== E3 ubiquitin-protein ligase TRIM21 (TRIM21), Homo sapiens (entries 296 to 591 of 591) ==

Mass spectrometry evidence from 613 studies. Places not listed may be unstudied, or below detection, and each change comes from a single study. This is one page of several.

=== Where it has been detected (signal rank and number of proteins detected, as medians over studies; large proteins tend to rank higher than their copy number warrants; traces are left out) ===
DKFZ-BT40 cells — #3100 of 5600 (1 study)
SEM cells — #3800 of 8100 (1 study)
luminal progenitor cells — #3200 of 5800 (1 study)
embryoid bodies — #4100 of 9500 (1 study)
NALM-6 cells — #3800 of 8100 (1 study)
H441 cells — #3700 of 7700 (2 studies, 3500 to 4000)
HFFF-TERT fibroblasts (Homo sapiens with human cytomegalovirus) — #3200 of 5800 (1 study)
A549-hACE2 cells — #3500 of 6700 (1 study)
PL-21 cells — #3200 of 5700 (1 study)
HPAC cells — #3400 of 6100 (1 study)
liver — #3100 of 5100 (11 studies, middle half 2700 to 3400)
A549-hACE2 cells (Homo sapiens with Severe acute respiratory syndrome coronavirus 2) — #3500 of 6700 (1 study)
cultured breast cell line — #3600 of 6900 (1 study)
embryonic stem cells — #4100 of 9000 (3 studies, 3500 to 5600)
SET-2 cells — #3300 of 5900 (1 study)
K562 cells — #3700 of 7200 (14 studies, middle half 3200 to 4000)
Caco-2 cells (Homo sapiens with Severe acute respiratory syndrome coronavirus 2) — #3500 of 6300 (2 studies, 3000 to 3900)
MEL202 R625G-DEG cells — #3900 of 7900 (1 study)
T47D cells — #3300 of 5800 (2 studies, 2800 to 3900)
HEK293A cells — #2900 of 4400 (1 study)
temporal artery — #2800 of 4200 (1 study)
jejunal mucosa — #3500 of 6400 (1 study)
colon organoids — #3800 of 7500 (1 study)
exocrine pancreas parenchyma — #3400 of 5900 (1 study)
exocrine pancreas — #3400 of 5800 (2 studies, 2900 to 3900)
OCI-AML5 cells — #3400 of 5900 (1 study)
jejunal enterocytes — #3500 of 6200 (1 study)
brain — #3600 of 6300 (1 study)
KBM-7 cells — #3900 of 7500 (1 study)
Ewing sarcoma cells — #3900 of 7300 (1 study)
SW620 cells — #3700 of 6500 (1 study)
Calu-3 cells (Homo sapiens with Severe acute respiratory syndrome coronavirus 2) — #3900 of 7400 (3 studies, 2000 to 4300)
low-grade serous ovarian carcinoma cell lines — #3400 of 5500 (1 study)
cultured adipocytes — #3500 of 6000 (1 study)
1BR3-hTERT cells — #4000 of 7400 (1 study)
SU.86.86 cells — #4100 of 7900 (1 study)
colorectal cancer organoids — #3700 of 6300 (2 studies, 3000 to 4400)
HaCaT cells (Homo sapiens with Human alphaherpesvirus 1) — #3500 of 5800 (1 study)
OPM-2 cells — #4200 of 8100 (1 study)
PC-3 cells — #4000 of 7600 (3 studies, 3100 to 5300)
OE33 cells — #3400 of 5500 (1 study)
QBI-293 cells — #3900 of 7000 (1 study)
blastocyst — #3500 of 5800 (1 study)
MDA-MB-468 cells — #4200 of 8200 (2 studies, 3900 to 4600)
hepatic stellate cells — #3700 of 6400 (1 study)
bone marrow mesenchymal stem cells — #3500 of 5500 (2 studies, 2400 to 4600)
midbrain organoids — #3700 of 6300 (1 study)
K029A cells — #3800 of 6600 (1 study)
EBC-1 cells — #4000 of 7100 (1 study)
HAP1 cells — #4100 of 7400 (6 studies, 3700 to 4700)
1321N1 cells — #4900 of 11000 (1 study)
SK-N-SH cells (Homo sapiens with Severe acute respiratory syndrome coronavirus 2) — #3200 of 4600 (1 study)
SK-BR-3 cells — #3500 of 5600 (1 study)
H460 cells — #3800 of 6500 (1 study)
cultured cancer cells — #4400 of 8300 (1 study)
HCT116 cells — #4100 of 7200 (11 studies, middle half 3700 to 4400)
articular chondrocytes — #4100 of 7200 (1 study)
lentoid bodies — #4500 of 8700 (1 study)
mammary xenograft tumor (Homo sapiens with Mus musculus) — #4300 of 8100 (1 study)
MCF7 and T47D cells — #4100 of 7400 (1 study)
craniopharyngioma — #3500 of 5300 (1 study)
induced pluripotent stem cells — #4300 of 7900 (8 studies, middle half 3200 to 4800)
pancreatic stroma — #3500 of 5300 (1 study)
HCT-15 cells — #3500 of 5400 (1 study)
Caco-2 cells — #4100 of 7100 (2 studies, 3500 to 4700)
osteoblasts — #4100 of 7100 (1 study)
organotypic epidermis — #4000 of 6700 (1 study)
MFM223 and MDA-MB-231 cells — #4100 of 6900 (1 study)
LX-2 cells — #4200 of 7300 (2 studies, 3800 to 4600)
hESC-derived organoids — #4200 of 7200 (1 study)
HEL92.1.7 cells — #3800 of 5800 (1 study)
right atrium — #3600 of 5300 (1 study)
synovial fibroblasts — #3800 of 6000 (1 study)
BT-20 cells — #4500 of 8100 (1 study)
HepG2 cells — #4300 of 7200 (7 studies, 1800 to 5700)
DKFZ-BT66 cells — #3800 of 5700 (1 study)
SW480 cells — #4800 of 8800 (2 studies, 4300 to 5200)
KM12L4a cells — #3800 of 5600 (1 study)
HEK293T cells — #4500 of 7700 (6 studies, 2500 to 6900)
LNCaP AI cells — #4200 of 6700 (1 study)
T-ALL cells — #4400 of 7500 (1 study)
DU145 cells — #4000 of 6200 (2 studies, 3600 to 4400)
left ventricle — #3900 of 5800 (2 studies, 2900 to 4900)
MCF7 cells — #4500 of 7700 (8 studies, middle half 4100 to 5000)
VL-17A cells — #4000 of 6100 (1 study)
iPSC-derived dopaminergic neurons — #4800 of 8800 (1 study)
MOLT-4 cells — #4100 of 6100 (1 study)
Calu-3 cells — #4500 of 7400 (2 studies, 4100 to 4900)
DAOY cells — #4400 of 7000 (1 study)
N/TERT-1 keratinocytes — #4300 of 6900 (1 study)
HMC3 cells — #4700 of 8200 (1 study)
retinal pigment epithelium — #4400 of 7100 (1 study)
UT-7 cells — #4100 of 5900 (1 study)
myocardium — #4100 of 6000 (1 study)
prostate cancer cells — #5300 of 9600 (1 study)
prostate cancer organoids — #4500 of 7100 (1 study)
H1299 cells — #4700 of 7500 (2 studies, 4500 to 4900)
MIA PaCa-2 cells — #4500 of 6800 (3 studies, 3800 to 5200)
LP-1 cells — #4900 of 8100 (1 study)
colon cancer cells — #4300 of 6100 (1 study)
glioma stem cells — #5100 of 8500 (2 studies, 4100 to 6100)
KM12C cells — #4600 of 6800 (1 study)
iPSC-derived midbrain dopaminergic neurons — #4600 of 6800 (2 studies, 4200 to 5000)
KYSE-270 cells — #5100 of 8300 (1 study)
HEK293 cells — #5300 of 8800 (6 studies, 760 to 6100)
Huh7 cells — #5400 of 9000 (2 studies, 4400 to 6300)
U-87 MG cells — #5100 of 7900 (2 studies, 5000 to 5200)
LNCaP cells — #5100 of 7800 (2 studies, 4500 to 5600)
A375 cells — #5300 of 8500 (2 studies, 4900 to 5700)
WM239A cells — #4900 of 7200 (1 study)
iPSC-derived cardiomyocytes — #5500 of 8600 (2 studies, 3600 to 7300)
iPSC-derived retinal pigment epithelium — #5200 of 7600 (1 study)
IMR-90 cells — #5200 of 7500 (1 study)
prefrontal cortex — #5800 of 8500 (1 study)

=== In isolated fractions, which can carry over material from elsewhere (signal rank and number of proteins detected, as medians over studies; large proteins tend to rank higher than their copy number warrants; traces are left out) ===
fibroblasts, cytosol (Homo sapiens with Murine respirovirus) — #1200 of 5900 (1 study)
engineered vascular tissue, ECM-enriched extract (guanidine) — #1400 of 7800 (1 study)
K562 cells, lysosomes — #1000 of 3700 (1 study)
fibroblasts, cytosol — #1700 of 6100 (1 study)
engineered vascular tissue, soluble extract — #2400 of 8100 (1 study)

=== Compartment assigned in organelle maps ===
cytosol — U2OS cells, SGBS preadipocytes, THP-1 cells, A549 cells
cytoplasm — MRC-5 cells, fibroblasts

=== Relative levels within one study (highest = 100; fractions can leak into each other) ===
pleura cancer cell lines 100, thyroid cancer cells 90, kidney cancer cell lines 84, urinary tract cancer cells 80, down to bone cancer cell lines 19
HCC1187 cells 100, BT-549 cells 86, HCC1937 cells 70, LCC2 cells 61, down to MCF7 cells 41
BT-20 cells 100, HCC38 cells 71, SUM149PT cells 61, MDA-MB-157 cells 59, down to CAL-51 cells 44
MDA-MB-231 cells 100, BT-549 cells 64, HCC1937 cells 56, MDA-MB-453 cells 55, down to HCC2157 cells 38
foreskin fibroblasts 100, induced pluripotent stem cells 63, embryoid bodies 36
foreskin fibroblasts 100, embryonic stem cells 70, embryoid bodies 56
ML-2 cells 100, MM1 cells 65, OCI-AML2 cells 54, SD-1 cells 54, down to KG-1 cells 11
SK-MEL-3 cells 100, G-361 cells 52, RPMI-7951 cells 41, SK-MEL-1 cells 17, down to A375 cells 11
CCRF-SB cells 100, COG-LL-356h cells 91, TALL-104 cells 86, CCRF-HSB-2 cells 63, down to KARPAS-45 cells 30
TT cells 100, SU.86.86 cells 69, KYSE-270 cells 33
HUVEC 100, iPSC-derived endothelial cells 16, induced pluripotent stem cells 9
fractions of trophectoderm stem cells: nanovesicles 100, extracellular vesicles 29, whole 18
SK-N-AS cells 100, CAL-33 cells 78, Jurkat cells 76, HEK293T cells 26
U2OS cells 100, RPE1 cells 77, HCT116 cells 49, HEK293T cells 20
HuH-6 cells 100, HLF cells 91, HLE cells 85, SNU-387 cells 79, down to Huh7 cells 4
LPS141 cells 100, BLM cells 99, Jurkat cells 92, A431 cells 92, down to MCF7 cells 23
AsPC-1 cells 100, Panc 10.05 cells 85, PANC-1 cells 69, SW1990 cells 37, down to MIA PaCa-2 cells 21
Huh-6 cells 100, HLF cells 90, HLE cells 85, SNU-387 cells 79, down to Huh7 cells 4
NOMO-1 cells 100, MOLM-16 cells 24, K562 cells 15

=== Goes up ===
PR8 wild-type influenza A virus infection vs mock [human A549 cells]: 3.4× (n=6)
NS1 G184R vs NS1 G184 virus (F103/M106 background) [human A549 cells]: 3.5× (n=6)
NS1 G184R vs NS1 G184 virus (dsRNA-binding mutant, F103/M106 background) [human A549 cells]: 6.3× (n=6)
IFNα (500 U/ml, 16 h) vs no IFNα, in V5-EGFP expressing cells [human A549 cells expressing doxycycline-induced V5-tagged proteins]: 4.7× (n=3)
influenza A virus infection (18 h) vs mock [human A549 cells]: 2.9× (n=3)
wild-type IFN-beta 1x vs mock [human A549 lung epithelial cells carrying an ISG15-promoter Renilla reporter (AIR cells)]: 2.1× (n=3)
wild-type IFN-beta 10x vs mock [human A549 lung epithelial cells carrying an ISG15-promoter Renilla reporter (AIR cells)]: 5.2× (n=3)
IFN-beta deltaS13 1x vs mock [human A549 lung epithelial cells carrying an ISG15-promoter Renilla reporter (AIR cells)]: 4.3× (n=3)
IFN-beta deltaS13 10x vs mock [human A549 lung epithelial cells carrying an ISG15-promoter Renilla reporter (AIR cells)]: 6.7× (n=3)
IFN-beta deltaS13 vs wild-type IFN-beta, both at 1x dose [human A549 lung epithelial cells carrying an ISG15-promoter Renilla reporter (AIR cells)]: 2× (n=3)
nsp15 H235A EndoU mutant vs wild-type SARS-CoV-2 (72 h) [human stem cell-derived lung alveolar type II epithelial cells]: 2.3× (n=3)
nsp15 K290A EndoU mutant vs wild-type SARS-CoV-2 (72 h) [human stem cell-derived lung alveolar type II epithelial cells]: 2.5× (n=3)
EBV infection (14 days) vs uninfected [primary B cells isolated from human peripheral blood and cultured]: 1.4× (n=3)
EBV infection (28 days) vs uninfected [primary B cells isolated from human peripheral blood and cultured]: 1.4× (n=3)
interferon gamma vs untreated [human blood outgrowth endothelial cells grown in culture]: 2.3× (n=3)
interferon gamma vs untreated [cultured human brain endothelial cells]: 3.2× (n=3)
SARS-CoV-2 infection (24 h) vs mock [human Caco-2 cells]: 1.7× (n=3)
SARS-CoV-2 infection (24 h) vs mock [human Calu-3 cells]: 1.7× (n=3)
ancestral SARS-CoV-2 (3 days) vs UV-inactivated ancestral virus [human Calu-3 lung adenocarcinoma cells]: 2× (n=3)
ancestral SARS-CoV-2 (3 days) vs not infected [human Calu-3 lung adenocarcinoma cells]: 2× (n=3)
alpha variant SARS-CoV-2 (3 days) vs not infected [human Calu-3 lung adenocarcinoma cells]: 2× (n=3)
ancestral SARS-CoV-2 (7 days) vs UV-inactivated ancestral virus [human Calu-3 lung adenocarcinoma cells]: 1.7× (n=3); this study has 2 more such comparisons
100 U interferon-beta vs vehicle at time point 7 [primary human CD4 T cells]: 1.9× (n=4)
1000 U interferon-beta vs vehicle at time point 7 [primary human CD4 T cells]: 1.8× (n=4)
differentiated cells vs stem cells [differentiated epithelial cells of human colon organoids grown in vitro vs stem cells of human colon organoids grown in vitro]: 1.6× (n=3)
interferon gamma (600 ng/ml, 48 h) vs DMSO vehicle control [colorectal cancer patient-derived organoid cells expanded in culture]: 2.1× (n=3)
covalent PIN1 inhibitor CL41 vs DMSO [cultured human cells]: 1.4× (n=2)
covalent PIN1 inhibitor CL71 vs DMSO [cultured human cells]: 1.5× (n=2)
STM METTL3 inhibitor vs DMSO [secreted proteins in conditioned medium of cultured human cells]: 1.6× (n=4)
DRESS vs healthy skin [pan-cytokeratin-positive keratinocytes laser-microdissected from FFPE skin biopsies of people]: 1.9× (n=5)
toxic epidermal necrolysis vs healthy skin [pan-cytokeratin-positive keratinocytes laser-microdissected from FFPE skin biopsies of people]: 2.9× (n=5)
Sendai virus infection vs uninfected [subcellular fractions of human fibroblast cells]: 1.5× (n=3)
Sendai virus (8 h) vs uninfected [human fibroblast cells]: 1.4× (n=2)
HSV-1 infection 36 h vs 0 h [human gingival fibroblasts cultured in vitro]: 1.7× (n=3)
HSV-1 infection 48 h vs 0 h [human gingival fibroblasts cultured in vitro]: 1.8× (n=3)
HSV-1 infection 72 h vs 0 h [human gingival fibroblasts cultured in vitro]: 2.1× (n=3)
YRDC knockdown vs control knockdown, both in high threonine medium [human GSC456 glioblastoma stem cells]: 1.4× (n=4)
USP18 knockout vs wild type, both treated with IFN [human HAP1 cells]: 7.1× (n=3)
IFNα2a vs untreated, in USP18 knockout [human HAP1 cells]: quantified only in KO + IFN (n=3)
IFNγ vs untreated [human HAP1 wild-type cells]: 2.2× (n=3)
IFNγ vs untreated, in TAP2 knockout cells [human HAP1 TAP2 knockout cells]: 1.9× (n=3)
HCMV infection (48 h) vs mock, in wild-type cells [human HFF-1 foreskin fibroblasts]: 2.8× (n=4)
HCMV infection (72 h) vs mock, in wild-type cells [human HFF-1 foreskin fibroblasts]: 2.7× (n=4)
HCMV infection (48 h) vs mock, in ZAP knockout cells [human HFF-1 foreskin fibroblasts]: 4× (n=4)
HCMV infection (72 h) vs mock, in ZAP knockout cells [human HFF-1 foreskin fibroblasts]: 2.1× (n=4)
10 µM DUBTAC A1 (48 h) vs DMSO [human Huh7 cells]: 1.5× (n=3)
interferon gamma vs untreated [cultured human umbilical vein endothelial cells]: 3× (n=3)
day 7 vs day 0 of differentiation [human imBMEP-A immortalized bone marrow erythroid progenitor cells]: 7.4× (n=8)
day 1 vs day 0 of neuronal differentiation [H9 human embryonic stem cells differentiating into induced neurons by NGN2 induction]: 1.4× (n=2)
day 2 vs day 0 of neuronal differentiation [H9 human embryonic stem cells differentiating into induced neurons by NGN2 induction]: 1.5× (n=2)
day 7 of neuronal induction vs undifferentiated iPSCs [human iPSC-derived cells carrying doxycycline-inducible NGN2, cultured feeder-free]: 3.1× (n=3)
day 14 of neuronal induction vs undifferentiated iPSCs [human iPSC-derived cells carrying doxycycline-inducible NGN2, cultured feeder-free]: 2× (n=3)
day 17 of differentiation vs day 0 [human induced pluripotent stem cells differentiated into keratinocytes in culture]: 2.7× (n=5)
passage 0 vs day 17 of differentiation [human induced pluripotent stem cells differentiated into keratinocytes in culture]: 1.5× (n=5)
IFNγ plus LPS (48 h) vs untreated [macrophages differentiated from human induced pluripotent stem cells]: 1.6× (n=3)
IFNγ plus LPS vs IL-4 (48 h) [macrophages differentiated from human induced pluripotent stem cells]: 1.9× (n=3)
day 10 of neuronal differentiation vs undifferentiated iPSCs [human KOLF2.1J iPSCs differentiated into neurons in culture]: 1.6× (n=5)
day 14 of neuronal differentiation vs undifferentiated iPSCs [human KOLF2.1J iPSCs differentiated into neurons in culture]: 1.8× (n=5)
day 28 of neuronal differentiation vs undifferentiated iPSCs [human KOLF2.1J iPSCs differentiated into neurons in culture]: 1.6× (n=5)
day 21 of differentiation vs day 0 iPSCs [human Ff-I01 iPSCs differentiated into hepatocyte-like cells in 2D culture]: 1.6× (n=3)
basal-out suspension culture vs Matrigel culture, both in differentiation medium for 6 days [human jejunal enteroids derived from adult stem cells]: 4.4× (n=4)
apical-out suspension culture vs Matrigel culture, both in differentiation medium for 6 days [human jejunal enteroids derived from adult stem cells]: 6.7× (n=4)
CTL019 CAR-T cells (3 days) vs no CAR-T cells, non-targeting control [human JeKo-1 mantle cell lymphoma cells with CRISPR activation]: 1.8× (n=3)
erdafitinib-resistant vs parental [human JMSU1 bladder cancer cells]: 2.3× (n=3)
lymphocyte-rich hepatocellular carcinoma vs adjacent normal tissue [formalin-fixed paraffin-embedded liver tissue from patients with hepatocellular carcinoma]: 2.1× (n=13)
interferon gamma vs untreated [cultured human liver endothelial cells]: 2.5× (n=3)
CDS2 knockout vs control sgRNA [human MCF7 breast cancer cells]: 2× (n=4)
IFNγ (250 U/ml, 48 h) vs untreated [human MD55A3 melanoma cells]: 7.6× (n=2)
PLXNB2 siRNA knockdown vs control siRNA, both as clusters [human MDA-MB-231 breast cancer cells]: 1.5× (n=3)
palbociclib (7 days) vs DMSO, in serum-containing medium [human MDA-MB-231 breast cancer cells]: 1.4× (n=2)
cytokine treatment vs untreated [human melanoma cells (total cell lysate)]: 6.6× (n=3)
M1 polarization (LPS + IFN-gamma) vs M2 polarization (IL-4 + IL-13) [in vitro polarized macrophages derived from blood monocytes of healthy donors]: 2× (n=3)
IFN-γ (24 h) vs no IFN-γ, both with negative control siRNA [human NCI-H1944 lung adenocarcinoma cells]: 1.6× (n=3)
IFN-γ (48 h) vs no IFN-γ, both with negative control siRNA [human NCI-H1944 lung adenocarcinoma cells]: 1.7× (n=3)
IFN-γ (24 h) vs no IFN-γ, both with PTP4A1 siRNA [human NCI-H1944 lung adenocarcinoma cells]: 1.6× (n=3)
IFN-γ (48 h) vs no IFN-γ, both with PTP4A1 siRNA [human NCI-H1944 lung adenocarcinoma cells]: 1.6× (n=3)
BCL2 inhibitor (72 h) vs DMSO [human high-grade serous ovarian cancer cells]: 1.8× (n=3)
day 59 duct-like organoids vs day 13 pancreatic progenitors [pancreatic cells differentiated in vitro from human embryonic stem cell line HUES8]: 2.2× (n=3)
500 nM brequinar (7 days) vs DMSO [human PaTu-8902 pancreatic cancer cells]: 1.4× (n=3)
5 uM brequinar (7 days) vs DMSO [human PaTu-8902 pancreatic cancer cells]: 1.6× (n=3)
FT671 vs DMSO, undifferentiated [human SH-SY5Y neuroblastoma cells]: quantified only in Undiff FT671 (n=3)
500 nM decitabine vs untreated [human SKOV3-IP1 ovarian cancer cells]: 2.3× (n=3)
IFNγ priming vs no priming, both infected with EPEC-0 for 2 h [human SNU-C5 colorectal cancer cells]: 2.5× (n=2)
IFNγ priming vs no priming, both infected with EPEC-1 for 2 h [human SNU-C5 colorectal cancer cells]: 2.8× (n=2)
periprosthetic joint infection vs non-infectious arthroplasty failure [sonicate fluid from arthroplasty components removed at revision surgery from people]: 4.1× (n=24)
Semliki Forest virus infection vs mock [human THP-1 cells]: 1.6× (n=4)
interferon alpha (10 ng/mL, 16 h) vs untreated [human THP-1 monocytic cells]: 1.6× (n=3)
40 nM bis-HTE-dd-cGAMP for 18 h vs untreated [human THP-1 monocytic cells]: 2× (n=4)
heat-inactivated MVA (12 h) vs mock-infected (12 h) [PMA-differentiated human THP-1 macrophages]: 1.3× (n=2)
M1-like polarization (IFN-gamma + LPS) vs M0 macrophages [PMA-differentiated human THP-1 macrophages]: 1.6× (n=3)
tRNALeu(TAA) transfection vs no tRNA, both with 100 nM camptothecin [human TOV-112D ovarian cancer cells treated with transfection reagent]: 4.5× (n=3)
2% DMSO vs N2B27 medium without DMSO [human naive pluripotent stem cells differentiated in 2D culture toward trophectoderm]: 1.6×
BAP1 overexpression vs control [trophoblast organoids derived from human trophoblast stem cells]: 2× (n=3)
prostratin vs untreated [human U1 promonocytic cells latently infected with HIV-1]: 1.6× (n=3)
DON vs untreated [human U1 promonocytic cells latently infected with HIV-1]: 1.3× (n=3)
DON plus prostratin vs untreated [human U1 promonocytic cells latently infected with HIV-1]: 1.4× (n=3)
prostratin vs untreated [human U937 promonocytic cells]: 1.4× (n=3)

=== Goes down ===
22Rv1 prostate cancer cells vs benign RWPE-1 cells, both in MEM [human 22Rv1 prostate cancer cells vs human RWPE-1 benign prostate epithelial cells]: quantified only in RWPE-1 MEM (n=3)
HIV-1 and SARS-CoV-2 co-infection vs mock [primary human brain astrocytes cultured from healthy cortical tissue]: 1.4× (n=3)
bone marrow (immature) reticulocytes vs circulating reticulocytes [human bone marrow reticulocytes vs human circulating reticulocytes isolated from peripheral blood]: 1.6× (n=4)
cortical organoids (IDMA medium) vs undifferentiated iPSCs [10-week cortical organoids differentiated from human induced pluripotent stem cells vs human induced pluripotent stem cells (UCLiOO017-A-1 line)]: quantified only in iPSC (n=3)
embryoid bodies vs iPSCs [embryoid bodies differentiated from human hi12 iPSCs vs human hi12 induced pluripotent stem cells]: 1.7× (n=3)
invasive carcinoma vs FOXJ1-negative epithelium [laser-microdissected epithelial cells from human fallopian tube lesions and high-grade serous carcinoma]: 1.8× (n=6)
MARCHF6 knockout vs non-targeting control [human HEK293T cells]: 1.4× (n=3)
PNPLA3-I148M vs wild-type PNPLA3 [human Hep3B hepatoma cells with endogenous PNPLA3 (HiBiT-tagged)]: 1.4× (n=8)
miR-940 overexpression vs control pre-miR transfection [human HT-1080 fibrosarcoma cells]: 1.7× (n=4)
PSTK knockout vs wild type [human HT-1080 cells]: 2.5× (n=5)
DMAG-17 (3 days) vs untreated [proliferative early-passage human IMR90 lung fibroblasts]: 1.8× (n=3)
iPSC 201B7 vs parental dermal fibroblasts [human induced pluripotent stem cells 201B7 vs human dermal fibroblasts HDF1388 in culture]: 2.9× (n=3)
day 5 vs day 0 of doxycycline-induced NGN3 differentiation [human NGN3-inducible iPSC-derived neurons (NGN3m line) differentiated in culture]: quantified only in Day 0 (n=3)
day 11 of differentiation vs day 0 iPSCs [human Ff-I01 iPSCs differentiated into hepatocyte-like cells in 2D culture]: 1.5× (n=3)
day 13 of differentiation vs day 0 iPSCs [human Ff-I01 iPSCs differentiated into hepatocyte-like cells in 2D culture]: 1.4× (n=3)
chronic BRAF-inhibitor resistant vs parental, both DMSO-treated [human K029A melanoma cells]: 2.2× (n=3)
ATP6V1E1 knockdown vs non-targeting control [lysosomes isolated by Lyso-IP from human K562 CRISPRi cells (total lysosomal extract)]: 3× (n=3)
LNCaP prostate cancer cells vs benign RWPE-1 cells, both in MEM [human LNCaP prostate cancer cells vs human RWPE-1 benign prostate epithelial cells]: 3.3× (n=3)
M2 macrophages vs monocytes [monocyte-derived myeloid cells from healthy human blood donors vs monocytes from healthy human blood donors]: 2.2× (n=3)
long-term estrogen-deprived (LTED) vs parental, both serum-starved and unstimulated [human MCF7 breast cancer cells]: 1.7× (n=3)
long-term estrogen-deprived (LTED) cells in their own estrogen-free medium vs parental cells in normal medium [human MCF7 breast cancer cells]: 2.4× (n=3)
long-term estrogen deprivation vs parental regular medium [human MCF7 breast cancer cells]: 2.7× (n=3)
formalin-fixed paraffin-embedded vs fresh frozen preservation [WHO grade I meningioma tumour tissue from patients]: 1.7× (n=8)
TRIM21 knockout vs scrambled control, both DMSO [human OCI leukemia cells]: quantified only in control DMSO (n=6)
radioresistant OE33R vs parental radiosensitive OE33P [human OE33 oesophageal adenocarcinoma cells]: 1.6× (n=4)
KSFM vs MEM culture medium in RWPE-1 cells [human RWPE-1 benign prostate epithelial cells]: 2.1× (n=3)
chronic vs acute stimulation at day 6 [in vitro stimulated primary human T cells]: 2.4× (n=3)
chronic vs acute stimulation at day 8 [in vitro stimulated primary human T cells]: 2.4× (n=3)
TBXT-inhibiting DARPin D4 vs control DARPin E3_5, both with non-targeting sgRNA [human UM-Chor1 chordoma cells expressing Cas9]: 2.1× (n=3)
TBXT-inhibiting DARPin D4 vs control DARPin E3_5, both with IGFBP3 knockout [human UM-Chor1 chordoma cells expressing Cas9]: 1.6× (n=3)

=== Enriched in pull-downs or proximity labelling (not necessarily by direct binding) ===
IL-12alpha co-IP vs empty vector, both UV-irradiated [co-immunoprecipitates from transfected human cells]: 3.2× (n=3)
IL-23alpha co-IP vs empty vector, both UV-irradiated [co-immunoprecipitates from transfected human cells]: 3× (n=3)
Sid bait pull-down vs resin without bait, untreated cells [Sid-bait resin pull-downs from human cultured cells]: 4.6× (n=3)
Sid bait pull-down vs resin without bait, monensin-treated cells [Sid-bait resin pull-downs from human cultured cells]: 4.1× (n=3)
PPAT antibody vs IgG control [PPAT co-immunoprecipitations from human MTHFD1 K56R cells vs IgG co-immunoprecipitations from human MTHFD1 K56R cells]: 12× (n=3)
SpCas9-Flag pull-down vs negative control pull-down [anti-FLAG pull-downs from human DU145 cells]: 4.6× (n=3)
anti-p62 immunoprecipitation vs IgG control, parental cells with bafilomycin A1 [immunoprecipitates from human HCT116 colon carcinoma cells]: quantified only in WT p62 BafA1 (n=4)
anti-p62 immunoprecipitation vs IgG control, trisomy 13 cells with DMSO [immunoprecipitates from human HCT116 colon carcinoma cells]: quantified only in 13/3 p62 DMSO (n=4)
anti-p62 immunoprecipitation vs IgG control, trisomy 13 cells with bafilomycin A1 [immunoprecipitates from human HCT116 colon carcinoma cells]: quantified only in 13/3 p62 BafA1 (n=4)
anti-p62 immunoprecipitation vs IgG control, tetrasomy 5 cells with DMSO [immunoprecipitates from human HCT116 colon carcinoma cells]: quantified only in 5/4 p62 DMSO (n=4)
anti-p62 immunoprecipitation vs IgG control, tetrasomy 5 cells with bafilomycin A1 [immunoprecipitates from human HCT116 colon carcinoma cells]: quantified only in 5/4 p62 BafA1 (n=4)
anti-FLAG pull-down of 3xFLAG-RIPK2 vs IgG control pull-down [immunoprecipitates from RIPK2-knockout human HEK293T cells transfected with RIPK2 constructs]: quantified only in RIPK2-FLAG (n=4)
anti-FLAG pull-down of cytoplasmic (NES) 3xFLAG-RIPK2 vs IgG control pull-down [immunoprecipitates from RIPK2-knockout human HEK293T cells transfected with RIPK2 constructs]: quantified only in NES RIPK2-FLAG (n=4)
CDK5RAP2 pull-down vs no-antibody control, DMSO-treated [centrosome-bait immunoprecipitates from iPSC-derived human neural stem cells (day 15)]: quantified only in CDK5RAP2 DMSO (n=4)
CEP63 pull-down vs no-antibody control, DMSO-treated [centrosome-bait immunoprecipitates from iPSC-derived human neural stem cells (day 15)]: quantified only in CEP63 DMSO (n=4)
CDK5RAP2 pull-down vs no-antibody control [centrosome-bait immunoprecipitates from iPSC-derived human neurons (day 40)]: quantified only in CDK5RAP2 (n=4)
YFP-PML pull-down vs wild-type control pull-down, both untreated [anti-GFP nanobody pull-downs from nuclear extracts of human U2OS cells]: 3.9× (n=4)
YFP-PML pull-down vs wild-type control pull-down, both treated with 1 uM arsenic for 2 h [anti-GFP nanobody pull-downs from nuclear extracts of human U2OS cells]: 4.5× (n=4)

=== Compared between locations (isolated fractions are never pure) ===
immune-enriched vs tumor-enriched cellular neighborhood [archival FFPE triple-negative breast cancer tissue, laser-microdissected cellular neighborhoods]: 1.6× higher (n=4)
nucleus vs cytosol, resting cells [Homo sapiens CD4+ T cells]: 3.1× lower (n=3)
membrane/organelle fraction vs cytosol, resting cells [Homo sapiens CD4+ T cells]: 3.5× lower (n=3)
fibroblasts vs iPSCs [Homo sapiens]: 1.6× higher (n=3)
foreskin fibroblasts vs H9 embryonic stem cells [Homo sapiens]: 1.4× higher (n=3)
foreskin fibroblasts vs HS980 embryonic stem cells [Homo sapiens]: 1.5× higher (n=3)
HLE cells vs PH5CH hepatocytes [Homo sapiens]: 3.8× higher (n=3)
HUVECs vs iPSCs [Homo sapiens]: 8.2× higher (n=3)
hiPS cells vs HEK293 cells, both carrying inducible KRAB-dCas9 [Homo sapiens]: 14× higher (n=3)
RKO cells vs iPSCs [Homo sapiens]: 1.3× lower (n=3)

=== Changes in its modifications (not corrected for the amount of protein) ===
S80 phosphorylation (P19474): vvDD-IL2 vaccinia virus infection vs mock [human PANC-1 pancreatic carcinoma cells]: 2.3× higher (n=4)